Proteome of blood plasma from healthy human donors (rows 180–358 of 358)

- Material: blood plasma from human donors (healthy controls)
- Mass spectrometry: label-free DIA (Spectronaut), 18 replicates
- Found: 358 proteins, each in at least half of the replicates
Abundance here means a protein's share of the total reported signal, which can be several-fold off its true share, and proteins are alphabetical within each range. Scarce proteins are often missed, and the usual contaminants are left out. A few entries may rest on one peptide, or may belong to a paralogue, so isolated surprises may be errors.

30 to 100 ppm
- ABI3BP
- ALDOA
- CD14
- CD44
- CFHR4
- CFHR5
- EFEMP1
- F5
- GPX3
- HPR
- HSPA8
- IGF2
- IGHV1-18
- IGHV1-45
- IGHV1-46
- IGHV1-69
- IGHV3-64
- IGHV3-72
- IGHV3-73
- IGHV4-28
- IGHV4-4
- IGKV1-27
- IGKV1D-16
- IGKV1D-8
- IGKV6-21
- IGLL1
- IGLV1-36
- IGLV2-11
- IGLV3-10
- IGLV3-9
- IGLV6-57
- IGLV7-46
- LYZ
- MASP1
- MST1
- PLTP
- PPBP
- PRDX1
- PRG2
- PRG4
- PROC
- PROX1
- PROZ
- QSOX1
- SAA1
- SERPINA11

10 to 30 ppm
- ACTR3
- ADAMTS13
- ADIPOQ
- ALAD
- ANGPTL3
- APMAP
- B2M
- CA1
- CA2
- CETP
- CFD
- COLEC10
- COMP
- CRISP3
- CRP
- CRTAC1
- CST3
- DBH
- DPP4
- F7
- FCGBP
- FCGR3B
- FCN2
- FERMT3
- FGL1
- FLNA
- GP1BA
- H4C1
- HGFAC
- IGF1
- IGFBP4
- IGHV1-24
- IGHV1-58
- IGHV1-69D
- IGHV3-23
- IGKV1-8
- IGKV2D-29
- IGLV3-19
- IGLV5-37
- IGLV5-45
- IL1RAP
- LCP1
- LDHB
- LYVE1
- MAN1A1
- MBL2
- MMP2
- PCOLCE
- PEPD
- PI16
- PIGR
- PON3
- PRDX2
- PRDX6
- PTGDS
- PTPRG
- RFX7
- S100A8
- S100A9
- SHBG
- SPP2
- TFRC
- TGFBI
- THBS1
- TIMP1
- TLN1
- VASN
- VWF

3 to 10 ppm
- ANG
- ANPEP
- BLVRB
- CACNA2D1
- CD163
- CDH1
- CDH13
- CHL1
- CKM
- COL18A1
- COL6A3
- COLEC11
- CTBS
- FBLN5
- GAPDH
- GGH
- HSPA5
- ICOSLG
- IGFBP2
- IGFBP6
- IGHE
- IGLV3-1
- INHBC
- ITGA2B
- MCAM
- MENT
- MGP
- MYL6
- NCAM1
- NRP1
- OLFM1
- PCSK9
- PF4
- PF4V1
- PFN1
- PLA2G7
- PLXDC2
- PNP
- POSTN
- PTPRJ
- PVR
- RNASE4
- SOD3
- SPARC
- THBS4
- TNXB
- TPI1
- TPM4
- VCAM1
- VCL
- VNN1
- YWHAZ

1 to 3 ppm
- CAT
- DAG1
- GLIPR2
- IGLV5-52
- LCN2
- MMRN1
- P4HB
- RARRES2
- SPARCL1

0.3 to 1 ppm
- HSP90AB1
- ICAM2
- PROCR

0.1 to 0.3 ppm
- CCL18